Tsc22d1 – TSC22 domain family protein 1 in Mus musculus [P62500]

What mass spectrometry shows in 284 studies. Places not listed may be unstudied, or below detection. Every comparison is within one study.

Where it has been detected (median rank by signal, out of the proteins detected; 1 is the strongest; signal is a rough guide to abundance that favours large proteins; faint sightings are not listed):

• full-grown oocytes; rank 160 of 3200 (2 studies, 69 to 240)
• 1-cell embryo; rank 240 of 2500 (1 study)
• pancreatic cancer cells; rank 430 of 7100 (1 study)
• oocytes; rank 200 of 1600 (4 studies, 54 to 470)
• 2-cell embryo; rank 280 of 2200 (1 study)
• granulosa cells; rank 400 of 3200 (1 study)
• intestine; rank 710 of 7800 (2 studies, 700 to 720)
• kidney abscess (Mus musculus with Staphylococcus aureus); rank 370 of 2100 (1 study)
• mini-oocytes; rank 760 of 6000 (1 study)
• kidney cortex; rank 410 of 1800 (1 study)
• RIL-175 cells; rank 460 of 1900 (1 study)
• spinal cord; rank 800 of 3500 (3 studies, 660 to 3200)
• brain endothelial cells; rank 1000 of 5500 (3 studies, 470 to 1700)
• round spermatids; rank 1100 of 6100 (2 studies, 840 to 1400)
• cortex; rank 970 of 4200 (3 studies, 720 to 2000)
• abscess interface (Mus musculus with Staphylococcus aureus); rank 720 of 2200 (1 study)
• AML12 cells; rank 1000 of 3900 (2 studies, 1000 to 1100)
• cerebellum; rank 1300 of 6000 (7 studies, 450 to 4000)
• iKras PDAC cells; rank 1200 of 5100 (1 study)
• hypothalamus; rank 1400 of 6300 (5 studies, 870 to 2200)
• forebrain; rank 1500 of 7600 (1 study)
• testis; rank 1500 of 7200 (6 studies, 790 to 5400)
• pluripotent stem cells; rank 1500 of 7000 (1 study)
• cerebral cortex; rank 1500 of 6800 (7 studies, 1200 to 3700)
• corpus callosum; rank 1200 of 4500 (1 study)
• dentate gyrus granule cell layer; rank 1200 of 3700 (1 study)
• frontal cortex; rank 1400 of 5400 (2 studies, 240 to 2600)
• stomach; rank 1700 of 7700 (3 studies, 1100 to 2700)
• large intestine; rank 1700 of 7300 (1 study)
• neocortex; rank 1500 of 5100 (1 study)
• embryonic cerebral cortex; rank 1700 of 6200 (2 studies, 1200 to 2100)
• cochlea; rank 760 of 1300 (1 study)
• ovary; rank 1800 of 6900 (2 studies, 610 to 3000)
• hippocampal CA pyramidal cell layer; rank 1300 of 3800 (1 study)
• spermatogonia; rank 1900 of 7300 (1 study)
• colon; rank 1900 of 7500 (5 studies, 1500 to 4000)
• cortical GFP-negative cells; rank 1300 of 3200 (1 study)
• embryonic fibroblasts; rank 1900 of 6900 (11 studies, middle half 1300 to 3300)
• brain; rank 1700 of 5800 (31 studies, middle half 1400 to 2300)
• astrocytes; rank 2000 of 6800 (2 studies, 1300 to 2600)
• small intestine; rank 1900 of 6000 (2 studies, 1700 to 2000)
• aorta; rank 1600 of 4400 (3 studies, 1400 to 1700)
• blastocyst; rank 1600 of 4200 (1 study)
• cortical neurons; rank 1800 of 5800 (6 studies, 880 to 5000)
• metaphase II oocytes; rank 990 of 1600 (1 study)
• spleen; rank 2200 of 8100 (5 studies, 1600 to 4200)
• Hepa 1-6 cells; rank 2200 of 7800 (1 study)
• cardiac outflow tract; rank 2000 of 6200 (1 study)
• gonadal adipose tissue; rank 2000 of 6400 (1 study)
• hippocampus; rank 1700 of 4400 (31 studies, middle half 1200 to 2400)
• mIMCD3 cells; rank 1900 of 5400 (1 study)
• thalamus; rank 2500 of 8800 (1 study)
• kidney; rank 2200 of 6700 (9 studies, middle half 1600 to 2900)
• germinal vesicle oocytes; rank 1100 of 1600 (1 study)
• skin; rank 2000 of 5500 (2 studies, 1700 to 2300)
• ventral tegmental area; rank 1500 of 3200 (1 study)
• lung; rank 2300 of 7000 (9 studies, middle half 2000 to 3400)
• striatum; rank 2100 of 5700 (7 studies, 280 to 3200)
• lens fiber cells; rank 1400 of 2400 (1 study)
• mast cells; rank 2300 of 6600 (1 study)
• heart; rank 2000 of 4700 (11 studies, middle half 1400 to 2300)
• lung fibroblasts; rank 2400 of 7100 (1 study)
• Pfa1 cells; rank 1800 of 4100 (1 study)
• gonadal white adipocytes; rank 2500 of 7600 (1 study)
• cortical neurons (Mus musculus with West Nile virus); rank 2000 of 4800 (1 study)
• small cell lung cancer cells; rank 2200 of 5700 (1 study)
• epididymal white adipose tissue; rank 2300 of 6200 (3 studies, 1900 to 4600)
• right ventricle; rank 2100 of 4900 (1 study)
• pancreatic islets; rank 2500 of 7200 (4 studies, 1900 to 3800)
• mammary tumor cells; rank 1600 of 2700 (1 study)
• neural progenitor cells; rank 2100 of 4600 (2 studies, 950 to 3200)
• bone marrow inflammatory monocytes; rank 2600 of 6700 (1 study)
• sciatic nerve; rank 2000 of 3800 (2 studies, 1800 to 2200)
• cortico-hippocampal neurons; rank 2000 of 3800 (1 study)
• MII oocytes; rank 2000 of 3800 (2 studies, 420 to 3600)
• circle of Willis; rank 2100 of 4000 (1 study)
• oocytes and preimplantation embryos; rank 1700 of 2600 (1 study)
• sublingual gland; rank 2100 of 3900 (1 study)
• submandibular gland; rank 2100 of 3900 (1 study)
• spermatocytes; rank 2800 of 7000 (1 study)
• embryonic stem cells; rank 2400 of 4900 (13 studies, middle half 1500 to 3500)
• kidney medullary cells; rank 2200 of 4200 (1 study)
• skeletal muscle; rank 2800 of 6500 (3 studies, 1000 to 4600)
• liver; rank 2600 of 5500 (21 studies, middle half 1500 to 3000)
• heart left ventricle; rank 2200 of 4200 (1 study)
• cecum; rank 2300 of 4200 (1 study)
• skin fibroblasts; rank 2600 of 5400 (1 study)
• neuroblastoma tumor; rank 3200 of 8200 (2 studies, 1500 to 4900)
• Purkinje cells; rank 1800 of 2600 (1 study)
• dentate gyrus; rank 2500 of 4700 (1 study)
• muscle satellite cells; rank 1900 of 2700 (1 study)
• NIH-3T3 cells; rank 2500 of 4800 (4 studies, 990 to 3100)
• subcutaneous white adipose tissue; rank 2800 of 5900 (2 studies, 2300 to 3400)
• dorsal root ganglion; rank 3300 of 7900 (3 studies, 1600 to 4400)
• preCFU-E bone marrow progenitors; rank 2500 of 4400 (1 study)
• cultured hippocampal neurons; rank 2500 of 4400 (1 study)
• embryo head; rank 3300 of 7400 (1 study)
• muscle stem cells; rank 3000 of 5900 (2 studies, 1500 to 4400)
• C2C12 myotubes; rank 2900 of 5400 (2 studies, 1500 to 4400)
• prefrontal cortex; rank 3200 of 6200 (3 studies, 2500 to 3900)
• glomerulus; rank 3200 of 6300 (3 studies, 1600 to 4200)
• left atrium; rank 3000 of 5500 (1 study)
• fibroblasts; rank 3300 of 6400 (2 studies, 2400 to 4100)
• intestinal crypts; rank 2600 of 4100 (1 study)
• soleus muscle; rank 2500 of 3800 (2 studies, 1500 to 3500)
• retina; rank 3100 of 5400 (2 studies, 1800 to 4400)
• alveolar type 2 cells; rank 2600 of 3700 (1 study)
• neural stem cells; rank 3400 of 6200 (2 studies, 1400 to 5400)
• embryo; rank 3200 of 5400 (2 studies, 2600 to 3700)
• quadriceps muscle; rank 3000 of 4700 (2 studies, 2300 to 3700)
• intestinal epithelial cells; rank 3800 of 7300 (1 study)
• kidney tubules; rank 3500 of 6100 (2 studies, 2900 to 4000)
• head; rank 3400 of 5800 (1 study)
• retinal progenitor cells; rank 3200 of 4700 (1 study)
• midbrain; rank 3400 of 5100 (1 study)
• hippocampal neurons; rank 4500 of 8000 (1 study)
• diaphragm; rank 3900 of 6100 (1 study)
• primary neurons; rank 4900 of 9200 (1 study)
• B16-F10 cells; rank 4500 of 7400 (1 study)
• primary myoblasts; rank 4200 of 6000 (1 study)
• thymus; rank 4800 of 7900 (2 studies, 4100 to 5500)
• somites; rank 4900 of 7800 (1 study)
• posterior presomitic mesoderm; rank 4900 of 7800 (1 study)
• cortical astrocytes; rank 4500 of 6500 (1 study)
• anterior presomitic mesoderm; rank 5000 of 7800 (1 study)
• thoracic aorta; rank 5100 of 7900 (1 study)
• ML-1 cells; rank 4800 of 7000 (1 study)

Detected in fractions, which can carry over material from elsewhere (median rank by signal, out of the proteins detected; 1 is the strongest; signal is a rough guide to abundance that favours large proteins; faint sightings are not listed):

• cortical neuron neurites, neurites; rank 890 of 4500 (1 study)
• inferior colliculus, synaptosome-enriched P2 fraction; rank 1200 of 4700 (1 study)

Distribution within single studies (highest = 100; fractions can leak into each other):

• brain 100, kidney 43, liver 32
• brain 100, kidney 79, large intestine 75, gonadal adipose tissue 54, down to bone marrow 5
• dorsal root ganglion 100, dorsal spinal cord 15, sciatic nerve 13
• fractions of neural stem cells: cytosol 100, whole 61, nucleus 16
• fractions of 4T1 cells: large extracellular vesicles 100, 2800 g pellet 81, small extracellular vesicles 60, blebbisomes 49, down to motile vesicles 21

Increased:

• cultured Kras-driven mouse cancer cells (PMXS vector control line); 24 h starvation vs untreated: 1.3× (n=3)
• decellularized extracellular matrix of colon from mice; DSS colitis day 80 vs healthy: 5.4× (n=5)
• immortalized mouse embryonic fibroblasts; Clpp knockout vs control, both with non-targeting siRNA: quantified only in CLPP KO (n=3)
• primary hepatocytes isolated from mouse liver, cultured; Lrrc58 siRNA B vs scramble siRNA: 1.4× (n=5)
• kidney of adult male C57BL/6 mice; sepsis-associated acute kidney injury vs sepsis without kidney injury, both 24 h after LPS: 2.2× (n=6)
• kidney of male mice; ischemia-reperfusion injury vs sham, both on control diet: 2.9× (n=3)
• kidney of mice with hepatocyte-specific Uox deletion and control mice; liver-specific Uox knockout vs control: 1.6× (n=6)
• liver of male C57BL/6J mice; cold (5 °C) vs thermoneutral (30 °C), 3 weeks: 2.2× (n=8)
• oocytes isolated from mouse ovaries; postnatal day 15 vs day 10: 6.6× (n=6)
• RAW264.7-Dox-Cas9 mouse macrophage cells with Cas9 induced by doxycycline; Psmb7 knockout vs ROSA control knockout, both stimulated with LPS: 1.6× (n=3)

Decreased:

• whole aorta of Srf-floxed mice treated with tamoxifen; smooth muscle Srf knockout vs Cre-negative control: 2.1× (n=6)
• blastocysts from C57BL/6J female x PWK/PhJ male mice, cultured in vitro from 8-cell embryos vs full-grown oocytes of C57BL/6J female mice; blastocyst vs full-grown oocyte: 7.1× (n=2)
• immortalized mouse embryonic fibroblasts; Lonp1 siRNA knockdown vs non-targeting siRNA, both in Clpp knockout cells: quantified only in CLPP KO (n=3)
• mouse embryonic stem cells (E14TG2a) differentiated towards epiblast-like cells; 24 h of epiblast-like cell induction vs untreated: 1.5× (n=4)
• mouse embryonic stem cells (E14TG2a) differentiated towards epiblast-like cells; 48 h of epiblast-like cell induction vs untreated: 2.9× (n=4)
• mouse embryonic stem cells (E14TG2a) differentiated towards epiblast-like cells; 72 h of epiblast-like cell induction vs untreated: 2.9× (n=4)
• female 1.8 XX mouse embryonic stem cells; XO vs XX wild type: 2.5× (n=6)
• epiblast-like cells differentiated for 48 h from mouse J1 embryonic stem cells vs naive mouse J1 embryonic stem cells cultured in 2i/LIF; epiblast-like cells (48 h differentiation) vs naive embryonic stem cells, both wild type: 1.9× (n=3)
• medium conditioned for 24 h by gonadal white adipose tissue adipocytes from high-fat-diet-fed mice; medium from Atg7 knockout adipocytes vs medium from wild type adipocytes, both on high-fat diet: 1.9× (n=4)
• intestinal epithelial cells isolated from the colon of mice; wild-type Citrobacter rodentium infection vs uninfected: 1.4× (n=2)
• kidney of C57BL/6J mice; 4 weeks vs 1 week of age: 2.3× (n=10)
• kidney of male mice; methionine-deprived diet vs control diet, both after ischemia-reperfusion injury: 2× (n=3)
• Slc33a1 knockout KPK mouse lung cancer cells; Slc33a1 knockout with empty vector vs Slc33a1 cDNA add-back: 1.3× (n=3)
• liver tissue of adult male C57BL/6N mice on a chow diet; IMT vs vehicle, both on a chow diet: 1.7× (n=3)
• liver of C57BL/6J mice; 4 weeks vs 1 week of age: 4.6× (n=10)
• liver of adult male CD2F1 mice; C26 tumour-bearing cachexia vs PBS control, both vehicle-treated: 4.4× (n=4)
• oocyte-like cells (mini-oocytes) induced in culture from mouse embryonic stem cells vs fully grown oocytes collected from ovaries of mice; 4F mini-oocytes (day 21) vs in vivo fully grown oocytes: 15× (n=3)
• oocyte-like cells (mini-oocytes) induced in culture from mouse embryonic stem cells vs fully grown oocytes collected from ovaries of mice; 8F mini-oocytes (day 21) vs in vivo fully grown oocytes: 15× (n=3)
• primary hepatocytes isolated from liver of adult male C57BL/6NTac mice and 2D-cultured vs liver of adult male C57BL/6NTac mice; 24 h 2D culture of primary hepatocytes vs whole liver: 8× (n=8)
• YFP-high sorted Purkinje neurons of mice; Mfn2 knockout vs control, at 8 weeks: 1.7× (n=3)
• testis of 11-month-old male mice; human aromatase overexpression (AROM+) vs wild type: 1.8× (n=3)

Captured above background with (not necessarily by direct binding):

• streptavidin pull-downs from L3-L5 dorsal root ganglia of adult mice fed biotin water; Advillin-Cre TurboID vs Cre-negative control, both given biotin water: quantified only in TurboID neurons (n=8)

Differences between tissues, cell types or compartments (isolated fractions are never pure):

• extracellular vesicles from mouse 4T1 breast cancer cells; MoVes vs large EVs: 5.2× lower (n=3)
• Mus musculus; brain capillary fraction vs whole brain lysate: 3× lower (n=4)
• Mus musculus; cerebellum vs frontal cortex: 1.8× lower (n=8)
• Mus musculus; dorsal spinal cord vs dorsal root ganglia: 6.5× lower (n=6)
• Mus musculus; kidney vs brain: 2.3× lower (n=2)
• Mus musculus; liver vs brain: 3.2× lower (n=2)
• mouse neural stem cells; nucleus vs cytosol: 6.4× lower (n=4)